**TG 20:2_42:5**

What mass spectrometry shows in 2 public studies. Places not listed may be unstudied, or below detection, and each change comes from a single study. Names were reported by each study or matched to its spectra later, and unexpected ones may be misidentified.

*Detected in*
- liver tumor (Mus musculus) [1 study]

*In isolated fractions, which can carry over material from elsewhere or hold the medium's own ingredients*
- SH-SY5Y cells, endolysosomes (Homo sapiens) [1 study]

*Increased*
- liver of adult male C57BL/6N mice; high fat diet vs control diet, both PBS injected: 9x (n=4)
- hepatocellular carcinoma tumor tissue of adult male C57BL/6N mice vs liver of adult male C57BL/6N mice; tumor vs adjacent liver, high fat diet with diethylnitrosamine: 7x (n=4)